## Daphnia magna APZ42_022794 (Peroxisomal N(1)-acetyl-spermine/spermidine oxidase)

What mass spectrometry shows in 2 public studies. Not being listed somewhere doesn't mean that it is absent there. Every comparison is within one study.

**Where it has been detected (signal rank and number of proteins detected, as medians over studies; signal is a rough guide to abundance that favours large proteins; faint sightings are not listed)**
• gut: rank 970 of 5000 (1 study)
• whole organism: rank 970 of 2300 (1 study)
• whole body: rank 1900 of 4400 (1 study)